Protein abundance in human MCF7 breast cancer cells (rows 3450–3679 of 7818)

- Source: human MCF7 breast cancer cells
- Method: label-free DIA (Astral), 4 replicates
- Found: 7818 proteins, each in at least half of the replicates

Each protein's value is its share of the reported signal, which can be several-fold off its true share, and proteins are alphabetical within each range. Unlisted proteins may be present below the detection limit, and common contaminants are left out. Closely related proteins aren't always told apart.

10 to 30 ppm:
ABCC5; ACOT8; ACOX3; ACP2; ACSS3; ADGB; AGPAT3; AGTRAP; AHCTF1; AHDC1; AKAP17A; AKT2; ALG13; ANAPC1; ANKHD1; APOL2; ARMC1; ARMCX2; ASPH; ASS1; ATP6V0A2; ATRAID; B4GALT1; BACC1; BCAP29.
BET1L; BRD4; BRD8; BRIP1; BSPRY; BUD13; C1D; CAPN2; CAST; CBX8; CCDC50; CCDC85C; CDC42EP4; CDKN1B; CEP131; CGGBP1; CHCHD4; CHD8; CIT; CLASP1; CLMN; CMSS1; CNPY4; COMMD10; COMMD4.
COPE; COQ7; COQ9; CXorf38; DBT; DENND10/DENND10P1; DHRS1; DHRS13; DHX38; DHX40; DNTTIP2; DPF2; EAPP; EBAG9; ECI2; EHMT1; EHMT2; EIPR1; EML1; EPS8L1; ETFDH; EXOSC3; FAAH; FANCD2; FBXO7.
FCF1; FNBP1L; GATB; GCC2; GLB1; GOLT1B; GPATCH8; GTPBP10; HDDC3; HSCB; IFT27; IQGAP3; ISCU; KCMF1; KIF1A; KIF23; KIF4A; LAGE3; LEO1; LHPP; LPCAT3; LRRC1; LRRC40; LRWD1; LYRM7.
MAP2K3; MARK2; MARS2; MB; MCRIP1; METTL14; MFN2; MICU1; MICU2; MIEN1; MLF2; MORC2; MPC2; MRPL51; MRPS25; MSMO1; MTIF2; MYEF2; MYO18A; N4BP3; NAA30; NAA35; NAB2; NADK2; NAGLU.
NCOR2; NDRG1; NDUFB7; NECTIN2; NIPBL; NOL3; NOL9; NQO2; NSMCE2; NSUN2; NTAQ1; NUDT15; ORC2; ORC4; ORC5; OVCA2; OXR1; PARP4; PCBD2; PIH1D1; PIP4P1; PKN1; PLCD3; PLOD1; POGLUT1.
POLR3C; PPFIA1; PPP1R37; PPP2R5A; PPP6R1; PPWD1; PRRC2B; PSME4; PUM1; PUM2; QTRT2; RAB27A; RALGAPB; RAP2C; RBM38/RBM24; RBM5; RBMXL1; RFT1; RHPN2; RIMOC1; RNASEH2A; RNASEH2B; RNF181; RNF214; ROGDI.
RPP38; RWDD1; RXRA; SCAF8; SDSL; SEC22A; SGF29; SIRT5; SKIC3; SLC16A3; SLC25A32; SLC30A7; SLC30A9; SLC31A1; SNTB2; SOAT1; SPECC1; SPIN1; STAM; STAT2; STBD1; STX6; SUGP2; SUPV3L1; TARBP2.
TBC1D23; TBP/TBPL2; TFB2M; THNSL1; TMEM192; TMEM38B; TMEM9; TMF1; TMUB1; TP53I3; TPX2; TRIP10; TRMT2A; TUSC3; UBE2Q1; UBLCP1; UCK2; USP24; USP34; VAC14; VPS33A; VPS51; VTI1A; WAC; WDR33.
WDR75; YEATS2; ZMYM2; ZNF687; ZRSR2.